## Oryza sativa GF14D – 14-3-3-like protein GF14-D

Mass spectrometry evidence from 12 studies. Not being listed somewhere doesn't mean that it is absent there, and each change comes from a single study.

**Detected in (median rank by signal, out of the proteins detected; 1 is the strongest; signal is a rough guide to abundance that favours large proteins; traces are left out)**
• anther [no. 26 of 1700 (1 study)]
• cultured cells [no. 190 of 1900 (1 study)]
• seedling [no. 390 of 4200 (1 study)]
• shoot (Oryza sativa with Rhizoctonia solani) [no. 420 of 4300 (1 study)]
• shoot [no. 460 of 4300 (1 study)]
• leaf (Oryza sativa with Schizotetranychus oryzae) [no. 260 of 510 (1 study)]
• seed [no. 890 of 6000 (1 study)]
• leaf [no. 790 of 4500 (8 studies, middle half 420 to 1300)]

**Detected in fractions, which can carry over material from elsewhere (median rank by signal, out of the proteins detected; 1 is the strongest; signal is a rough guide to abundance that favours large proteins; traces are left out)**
• shoot, extracellular vesicles [no. 440 of 3900 (1 study)]
• shoot, extracellular vesicles (Oryza sativa with Rhizoctonia solani) [no. 470 of 3300 (1 study)]

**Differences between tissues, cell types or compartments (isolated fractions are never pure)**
• Oryza sativa | seed vs leaf | 4.6-fold higher (n=3)